ILK associated serine/threonine phosphatase (ILKAP) in Chlorocebus sabaeus

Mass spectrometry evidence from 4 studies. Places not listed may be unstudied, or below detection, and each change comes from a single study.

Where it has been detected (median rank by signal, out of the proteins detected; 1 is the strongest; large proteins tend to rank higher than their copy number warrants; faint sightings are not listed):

- COS-7 cells; no. 1500 of 7900 (1 study)
- Vero E6 cells; no. 2100 of 5100 (2 studies, 1800 to 2400)
- Vero E6 cells (Chlorocebus sabaeus with Severe acute respiratory syndrome coronavirus 2); no. 2300 of 4400 (3 studies, 2000 to 2400)